**Peptidyl-prolyl cis-trans isomerase FKBP10 (FKBP10) in Homo sapiens (entries 1 to 287 of 861)**

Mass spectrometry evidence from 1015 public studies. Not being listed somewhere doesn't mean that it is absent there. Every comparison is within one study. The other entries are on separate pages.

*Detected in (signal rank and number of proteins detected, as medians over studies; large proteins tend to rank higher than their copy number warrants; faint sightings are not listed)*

- iPSC-derived endothelial cells: no. 39 of 6700 (1 study)
- MRC-5 cells (Homo sapiens with Simian adenovirus Y25 with Severe acute respiratory syndrome coronavirus 2): no. 48 of 5900 (1 study)
- Tig120 fibroblasts: no. 49 of 3500 (1 study)
- bone marrow mesenchymal stromal cells: no. 64 of 4800 (2 studies, 47 to 80)
- aortic smooth muscle cells: no. 68 of 5300 (1 study)
- fibroblasts (Homo sapiens with Murine respirovirus): no. 94 of 7300 (1 study)
- fibroblasts (Homo sapiens with Human betaherpesvirus 5): no. 92 of 6900 (1 study)
- HFFF-TERT fibroblasts (Homo sapiens with Human betaherpesvirus 5): no. 96 of 7000 (2 studies, 95 to 97)
- dermal fibroblasts: no. 88 of 5300 (10 studies, middle half 46 to 200)
- BJ fibroblasts: no. 61 of 2500 (1 study)
- lentoid bodies: no. 130 of 8700 (1 study)
- astrocytes (Homo sapiens with Severe acute respiratory syndrome coronavirus 2): no. 110 of 5600 (1 study)
- astrocytes (Homo sapiens with Human immunodeficiency virus 1 with Severe acute respiratory syndrome coronavirus 2): no. 110 of 5600 (1 study)
- HFFF2 cells: no. 120 of 6700 (1 study)
- cholangiocytes: no. 130 of 7500 (1 study)
- hepatic stellate cells: no. 120 of 6400 (1 study)
- olfactory neuroepithelial cells: no. 100 of 2900 (1 study)
- hTERT-BJ-5ta fibroblasts: no. 91 of 2300 (1 study)
- foreskin fibroblasts: no. 110 of 3000 (3 studies, 100 to 260)
- coronary artery smooth muscle cells: no. 120 of 3600 (2 studies)
- iPSC-derived astrocytes: no. 160 of 6800 (4 studies, 99 to 230)
- mesenchymal stem cells: no. 140 of 4800 (4 studies, 110 to 240)
- iPSC-derived astrocytes (Homo sapiens with JC polyomavirus): no. 170 of 7600 (1 study)
- HFF-1 cells (Homo sapiens with Human betaherpesvirus 5): no. 140 of 5100 (1 study)
- BJ-5ta cells: no. 160 of 6400 (1 study)
- meibomian gland carcinoma cells: no. 120 of 3800 (1 study)
- Hs68 cells: no. 71 of 1200 (1 study)
- HFFF2 cells (Homo sapiens with Human betaherpesvirus 5): no. 180 of 6800 (1 study)
- cardiac fibroblasts: no. 120 of 3200 (2 studies, 59 to 180)
- 1BR3-hTERT cells: no. 200 of 7400 (1 study)
- cytotrophoblast progenitor cells: no. 130 of 2900 (1 study)
- fibroblasts: no. 180 of 5700 (6 studies, 88 to 260)
- Hs 578T cells: no. 180 of 5600 (2 studies, 160 to 200)
- HCA2 fibroblasts: no. 110 of 2000 (1 study)
- kidney tubular epithelial cells: no. 240 of 9200 (1 study)
- MRC-5 cells: no. 150 of 3500 (3 studies, 39 to 410)
- NCH82 cells: no. 140 of 2600 (1 study)
- IMR-90 cells: no. 240 of 7500 (1 study)
- skin fibroblasts: no. 170 of 3900 (10 studies, middle half 150 to 240)
- TIG-3 cells: no. 230 of 6700 (1 study)
- medulla-derived Silk-Ovarioids: no. 69 of 580 (1 study)
- cortex-derived Silk-Ovarioids: no. 69 of 580 (1 study)
- bone marrow stromal stem cells: no. 180 of 3700 (1 study)
- liver endothelial cells: no. 280 of 8400 (1 study)
- pleura: no. 230 of 5500 (1 study)
- OE33 cells: no. 210 of 4600 (2 studies, 25 to 400)
- osteoblasts: no. 260 of 7100 (1 study)
- SF188 cells: no. 170 of 2800 (1 study)
- testicular peritubular cells: no. 160 of 2600 (2 studies, 130 to 190)
- bone marrow stromal cells: no. 170 of 2800 (2 studies, 160 to 180)
- bone marrow mesenchymal progenitor cells: no. 190 of 3500 (1 study)
- epiretinal membrane: no. 110 of 1200 (1 study)
- HFF cells infected with parasites (Toxoplasma gondii with Homo sapiens): no. 210 of 4000 (1 study)
- valve interstitial cells: no. 290 of 7600 (1 study)
- endometrial stromal cells: no. 120 of 1300 (1 study)
- HFF-1 cells (Homo sapiens with Monkeypox virus): no. 190 of 3000 (1 study)
- midbrain organoids: no. 280 of 6300 (1 study)
- blood outgrowth endothelial cells: no. 320 of 8300 (1 study)
- proximal tubular epithelial cells: no. 280 of 6400 (1 study)
- prostate cancer cells: no. 300 of 7100 (3 studies, 190 to 930)
- synovial fibroblasts: no. 170 of 2200 (3 studies, 52 to 180)
- cancer-associated fibroblasts: no. 300 of 6700 (2 studies, 130 to 470)
- cultured adipocytes: no. 280 of 6000 (1 study)
- iPSC-derived podocytes: no. 220 of 3400 (1 study)
- choroid plexus organoids: no. 290 of 6300 (1 study)
- cardiac endothelial cells: no. 340 of 8400 (1 study)
- AC16 cells: no. 310 of 6500 (2 studies, 280 to 340)
- DKFZ-BT40 cells: no. 290 of 5600 (1 study)
- differentiated neural progenitor cells: no. 300 of 5900 (1 study)
- articular chondrocytes: no. 250 of 4000 (2 studies, 200 to 310)
- cardiac microtissue: no. 230 of 3300 (1 study)
- WI-38 cells: no. 200 of 2500 (1 study)
- A2780 cells: no. 320 of 6100 (4 studies, 210 to 410)
- lung endothelial cells: no. 380 of 8500 (1 study)
- GSC456 glioblastoma stem cells: no. 350 of 7000 (1 study)
- cartilage chondrocytes: no. 230 of 3100 (1 study)
- pancreatic cancer cells: no. 330 of 6300 (3 studies, 220 to 2100)
- KGN cells: no. 270 of 4100 (3 studies, 260 to 440)
- bone marrow mesenchymal stem cells: no. 270 of 4000 (3 studies, 160 to 460)
- HMC3 cells: no. 390 of 8100 (2 studies, 240 to 540)
- BT-549 cells: no. 340 of 5900 (4 studies, 160 to 560)
- neural stem cells: no. 410 of 8400 (2 studies, 350 to 470)
- BT40 cells: no. 310 of 4600 (1 study)
- myospheres: no. 220 of 2500 (1 study)
- brain endothelial cells: no. 420 of 8500 (1 study)
- HPNE cells: no. 320 of 4900 (1 study)
- dental pulp stem cells: no. 300 of 4400 (1 study)
- SK-MEL-28 cells: no. 390 of 7000 (2 studies, 310 to 460)
- HFFF-TERT fibroblasts: no. 390 of 6900 (2 studies, 230 to 550)
- trophectoderm stem cells: no. 260 of 3000 (1 study)
- HFFF-TERT fibroblasts (Homo sapiens with Vaccinia virus): no. 400 of 6900 (2 studies, 220 to 580)
- myoblasts (Homo sapiens with Zika virus): no. 280 of 3300 (1 study)
- iPSC-derived cardioids: no. 340 of 4600 (1 study)
- liver sinusoidal endothelial cells: no. 420 of 6800 (1 study)
- HFF-1 cells: no. 350 of 4700 (4 studies, 150 to 730)
- kidney endothelial cells: no. 470 of 8500 (1 study)
- D283 Med cells: no. 500 of 9600 (1 study)
- A375R cells: no. 390 of 5600 (1 study)
- RH36 cells: no. 340 of 4300 (1 study)
- mesangial cells: no. 440 of 6800 (1 study)
- fibroblasts (Homo sapiens with human cytomegalovirus): no. 430 of 6600 (1 study)
- NB1 cells: no. 490 of 8300 (2 studies, 420 to 550)
- BE(2)-C cells: no. 400 of 5400 (2 studies, 260 to 530)
- HSMM-C3 cells: no. 360 of 4100 (1 study)
- DKFZ-BT66 cells: no. 430 of 5700 (1 study)
- RD cells: no. 500 of 7700 (2 studies, 320 to 680)
- KURAMOCHI cells: no. 420 of 5100 (1 study)
- EA.hy926 cells: no. 530 of 7900 (2 studies, 470 to 580)
- granulosa cells: no. 380 of 4000 (4 studies, 170 to 760)
- tumor pericytes: no. 440 of 5600 (1 study)
- iPSC-derived midbrain progenitor cells: no. 490 of 6700 (1 study)
- skeletal muscle myotubes: no. 350 of 3400 (2 studies, 320 to 380)
- coronary artery endothelial cells: no. 380 of 3900 (4 studies, 250 to 1700)
- TT cells: no. 550 of 8100 (1 study)
- ARPE-19 cells: no. 500 of 6600 (2 studies, 490 to 520)
- brown adipocytes: no. 340 of 3100 (1 study)
- pancreatic duct-like organoids: no. 450 of 5200 (2 studies, 290 to 600)
- iPSC-derived cardiac cells: no. 520 of 6800 (1 study)
- SGBS preadipocytes: no. 320 of 2600 (1 study)
- PEO1 cells: no. 500 of 6300 (1 study)
- endothelial colony forming cells: no. 580 of 8300 (1 study)
- HFFF-TERT fibroblasts (Homo sapiens with human cytomegalovirus): no. 480 of 5800 (1 study)
- gingival fibroblasts (Homo sapiens with Human alphaherpesvirus 1): no. 480 of 5200 (1 study)
- aortic endothelial cells: no. 520 of 6100 (2 studies, 300 to 730)
- iPSC-derived neural stem cells (Homo sapiens with Dengue virus): no. 260 of 1500 (1 study)
- embryoid bodies: no. 570 of 7200 (1 study)
- LX-2 cells: no. 580 of 7300 (2 studies, 400 to 760)
- glioblastoma cells: no. 540 of 6400 (5 studies, 61 to 1200)
- Huh7 cells (Homo sapiens with MERS coronavirus): no. 560 of 6900 (1 study)
- astrocytes: no. 430 of 4000 (3 studies, 110 to 1200)
- myoblasts: no. 350 of 2700 (2 studies, 260 to 440)
- MD55A3 cells: no. 600 of 7700 (1 study)
- iPSC-derived neural stem cells (Homo sapiens with Zika virus): no. 270 of 1500 (1 study)
- pericytes (Homo sapiens with Severe acute respiratory syndrome coronavirus 2): no. 560 of 6500 (1 study)
- stem cell-derived cardiomyocyte aggregates: no. 440 of 4000 (1 study)
- OV231 cells: no. 590 of 7200 (1 study)
- A375 cells: no. 520 of 5600 (16 studies, middle half 440 to 660)
- adipose-derived stem cells: no. 390 of 3100 (1 study)
- DAOY cells: no. 560 of 5900 (2 studies, 310 to 810)
- iPSC-derived neural stem cells: no. 280 of 1500 (1 study)
- iPSC-derived skeletal muscle cells: no. 250 of 1200 (1 study)
- QBI-293 cells: no. 630 of 7000 (1 study)
- SUM159PT cells: no. 570 of 5600 (6 studies, 380 to 1200)
- WM239A cells: no. 650 of 7200 (1 study)
- CuFi-5 cells: no. 460 of 3700 (1 study)
- giant cell tumor of bone cells: no. 650 of 7000 (1 study)
- Hep3B2.1-7 cells: no. 630 of 6600 (1 study)
- carotid artery: no. 360 of 2200 (1 study)
- RCC4 cells: no. 620 of 6300 (1 study)
- ovarian tumor: no. 670 of 7300 (3 studies, 320 to 940)
- HEK293 Flp-In cells: no. 730 of 8400 (1 study)
- brainstem organoids: no. 440 of 3000 (1 study)
- pericytes (Homo sapiens with Human immunodeficiency virus 1 with Severe acute respiratory syndrome coronavirus 2): no. 650 of 6500 (1 study)
- iPSC-derived cardiomyocytes: no. 550 of 4600 (8 studies, middle half 460 to 670)
- SK-N-SH cells (Homo sapiens with Severe acute respiratory syndrome coronavirus 2): no. 550 of 4600 (1 study)
- NCI-H2030 cells: no. 610 of 5600 (2 studies, 480 to 750)
- 1321N1 cells: no. 860 of 11000 (1 study)
- RD cells (Homo sapiens with Enterovirus A71): no. 420 of 2600 (1 study)
- Flp-In 293 cells: no. 730 of 7700 (1 study)
- hESC-derived organoids: no. 710 of 7200 (1 study)
- HT-1080 cells: no. 600 of 5000 (5 studies, 290 to 970)
- VL-17A cells: no. 660 of 6100 (1 study)
- hTERT RPE-1 cells: no. 720 of 7100 (3 studies, 710 to 1000)
- Huh7 cells (Homo sapiens with Severe acute respiratory syndrome coronavirus 2): no. 660 of 5900 (2 studies, 480 to 840)
- SCC-25 cells: no. 490 of 3300 (1 study)
- ES-2 cells: no. 600 of 4800 (1 study)
- SK-N-BE(2) cells: no. 700 of 6600 (2 studies, 630 to 770)
- ERα-CALUX cells: no. 590 of 4700 (1 study)
- HEK293A cells: no. 570 of 4400 (1 study)
- lung microvascular endothelial cells: no. 590 of 4600 (1 study)
- placenta barrier model: no. 730 of 7000 (1 study)
- dermal lymphatic endothelial cells: no. 600 of 4600 (1 study)
- myotubes: no. 440 of 2500 (3 studies, 170 to 460)
- SaOS-2 cells: no. 650 of 5400 (2 studies, 380 to 910)
- neuroblastoma cells: no. 350 of 1600 (3 studies, 320 to 700)
- SK-N-SH cells: no. 510 of 3300 (1 study)
- HUVEC: no. 690 of 6000 (7 studies, 170 to 880)
- Expi293F cells: no. 520 of 3400 (1 study)
- dermal microvascular endothelial cells: no. 730 of 6700 (2 studies, 470 to 980)
- glioma stem cells: no. 750 of 7000 (3 studies, 620 to 830)
- H460 cells: no. 490 of 3000 (1 study)
- MelJuSo cells: no. 640 of 5000 (2 studies, 450 to 830)
- Huh7 cells (Homo sapiens with SARS coronavirus): no. 730 of 6500 (1 study)
- cancer cell lines: no. 760 of 6900 (2 studies, 530 to 990)
- neural stem cell spheroids: no. 470 of 2600 (1 study)
- LS1034 cells: no. 810 of 7900 (1 study)
- SK-N-BE(2) cells (Homo sapiens with Human alphaherpesvirus 3): no. 690 of 5600 (1 study)
- SW1710 cells: no. 470 of 2500 (1 study)
- CHLA-266 cells: no. 490 of 2700 (1 study)
- SK-N-SH cells (Homo sapiens with Japanese encephalitis virus): no. 540 of 3200 (1 study)
- iPSC-derived myoblasts: no. 720 of 5700 (1 study)
- HK-2 cells (Homo sapiens with Severe acute respiratory syndrome coronavirus 2): no. 630 of 4300 (1 study)
- SK-N-BE(2)-C cells: no. 660 of 4700 (1 study)
- UPMM2 cells: no. 530 of 3000 (1 study)
- SK-MEL-147 cells: no. 870 of 8000 (1 study)
- gingival epithelial cells: no. 330 of 1100 (1 study)
- MIA PaCa-2 cells: no. 720 of 5200 (12 studies, middle half 510 to 900)
- kidney organoids: no. 620 of 3800 (2 studies, 480 to 770)
- SK-N-SH cells (Homo sapiens with West Nile virus): no. 570 of 3200 (1 study)
- NCI-H838 cells: no. 570 of 3100 (1 study)
- AC16 cells (Homo sapiens with Severe acute respiratory syndrome coronavirus 2): no. 670 of 4400 (1 study)
- placental villi: no. 580 of 3200 (1 study)
- WPMY-1 cells: no. 560 of 3100 (1 study)
- 293T cells (Homo sapiens with Severe acute respiratory syndrome coronavirus 2): no. 890 of 7600 (1 study)
- HUVEC-CS cells: no. 790 of 5900 (1 study)
- MNT-1 cells: no. 780 of 5800 (2 studies, 750 to 810)
- H4 cells: no. 740 of 5100 (1 study)
- iPSC-derived neural cells: no. 950 of 8300 (1 study)
- HLE-B3 cells: no. 710 of 4600 (1 study)
- 3D bone model: no. 610 of 3300 (1 study)
- HEK293T cells (Homo sapiens with Severe acute respiratory syndrome coronavirus 2): no. 760 of 5200 (1 study)
- UPMM3 cells: no. 600 of 3200 (1 study)
- ovarian clear cell carcinoma cells: no. 830 of 6100 (1 study)
- umbilical vein endothelial cells: no. 690 of 4100 (6 studies, 410 to 1200)
- menstrual blood-derived mesenchymal stem cells: no. 380 of 1300 (1 study)
- PANC-1 and stellate cell co-culture: no. 500 of 2200 (1 study)
- HepG2 cells: no. 830 of 5800 (21 studies, middle half 470 to 1100)
- neuroepithelial stem cells: no. 620 of 3200 (1 study)
- induced pluripotent stem cells: no. 920 of 7000 (20 studies, middle half 740 to 1100)
- neural progenitor cells: no. 890 of 6500 (4 studies, 170 to 1200)
- SU-DIPGXIII cells: no. 570 of 2600 (1 study)
- RPE1 cells: no. 690 of 3800 (4 studies, 390 to 1100)
- induced hepatocytes: no. 860 of 5900 (1 study)
- articular cartilage: no. 280 of 630 (3 studies, 200 to 840)
- 2102Ep cells: no. 640 of 3200 (1 study)
- U-87 MG cells: no. 990 of 7400 (3 studies, 160 to 1200)
- pluripotent stem cells: no. 870 of 5600 (1 study)
- U2OS cells: no. 820 of 4800 (20 studies, middle half 580 to 1200)
- HK-2 cells: no. 800 of 4600 (2 studies, 450 to 1200)
- MEG-01 cells: no. 1000 of 7300 (2 studies, 870 to 1200)
- embryonic stem cells: no. 1000 of 7100 (6 studies, 610 to 1700)
- NT2 cells: no. 930 of 6100 (2 studies, 910 to 950)
- LM3 cells: no. 870 of 5300 (1 study)
- pericytes: no. 980 of 6500 (1 study)
- Huh7 cells: no. 1000 of 7000 (12 studies, middle half 790 to 1200)
- adipocytes: no. 670 of 3000 (1 study)
- brain microvascular endothelial cells: no. 850 of 4900 (5 studies, 800 to 1300)
- stem cell-derived cerebral organoids: no. 910 of 5600 (1 study)
- BT12 cells: no. 590 of 2400 (1 study)
- aortic valve: no. 760 of 3800 (1 study)
- SNU-C5 cells (Homo sapiens with Escherichia coli): no. 1200 of 9100 (1 study)
- teratoma: no. 720 of 3400 (1 study)
- LNCaP cells: no. 870 of 5000 (8 studies, middle half 640 to 1200)
- amnion: no. 570 of 2100 (1 study)
- Flp-In T-REx 293 cells: no. 1100 of 8300 (1 study)
- ReN-derived astrocytes: no. 600 of 2300 (1 study)
- head and neck squamous cell carcinoma tumor: no. 1200 of 9200 (1 study)
- pancreatic stellate cells: no. 640 of 2600 (2 studies, 400 to 880)
- 92-1 cells: no. 680 of 2900 (1 study)
- bladder cancer cell lines: no. 880 of 4900 (1 study)
- gastric cancer cell lines: no. 1100 of 7500 (1 study)
- A-498 cells: no. 920 of 5300 (2 studies, 670 to 1200)
- LPS141 cells: no. 1000 of 6600 (1 study)
- melanoma: no. 1100 of 7300 (3 studies, 390 to 1200)
- Ishikawa cells: no. 930 of 5400 (2 studies, 810 to 1100)
- fibroblastic foci: no. 570 of 2000 (2 studies, 530 to 610)
- SK-HEP-1 cells: no. 770 of 3600 (1 study)
- mammary xenograft tumor (Homo sapiens with Mus musculus): no. 1200 of 8100 (1 study)
- internal thoracic artery endothelial cells: no. 700 of 3000 (1 study)
- BPH1 cells: no. 520 of 1600 (1 study)
- A549-hACE2 cells: no. 1100 of 6700 (1 study)
- dermis: no. 660 of 2500 (2 studies, 120 to 1200)
- UM-UC-3 cells: no. 850 of 4100 (2 studies, 730 to 970)
- cardiac organoids: no. 950 of 5200 (2 studies, 670 to 1200)
- PC-3 cells: no. 1000 of 5800 (10 studies, middle half 820 to 1300)
- UPMD2 cells: no. 740 of 3200 (1 study)
- SNU-C5 cells: no. 1200 of 8000 (1 study)
- ovarian carcinoma: no. 890 of 4400 (1 study)
- HEK293 cells: no. 1000 of 5900 (48 studies, middle half 790 to 1300)
- A549-ACE2 cells (Homo sapiens with Severe acute respiratory syndrome coronavirus 2): no. 1000 of 5700 (3 studies, 870 to 1800)
- A549-ACE2 cells: no. 1000 of 5700 (3 studies, 760 to 1700)
- A549-hACE2 cells (Homo sapiens with Severe acute respiratory syndrome coronavirus 2): no. 1100 of 6700 (1 study)
- metastatic pancreatic ductal adenocarcinoma tumor: no. 1100 of 7000 (1 study)
- hepatic progenitor cells: no. 800 of 3400 (1 study)
- HAP1 cells: no. 1200 of 7000 (12 studies, middle half 960 to 1400)
- osteosarcoma cells: no. 1200 of 7100 (1 study)
- LN-229 cells: no. 740 of 2900 (1 study)
- NCI-H1568 cells: no. 1200 of 7200 (1 study)
- H1299 cells: no. 1200 of 7300 (3 studies, 1100 to 1700)
- pancreatic tumor: no. 1000 of 5100 (4 studies, 800 to 1100)
- lung adenocarcinoma cells: no. 1200 of 7100 (2 studies, 310 to 2100)
- MO3.13 cells: no. 580 of 1700 (4 studies, 520 to 790)
- OKF6/TERT1 cells: no. 900 of 4100 (1 study)
- A549 cells (Homo sapiens with Influenza A virus): no. 1200 of 7100 (4 studies, 560 to 1500)
- BEAS-2B cells: no. 1000 of 5100 (2 studies, 620 to 1400)
- T-REx-293 cells: no. 1200 of 7100 (2 studies, 760 to 1600)
- 293T cells: no. 1000 of 5400 (2 studies, 840 to 1200)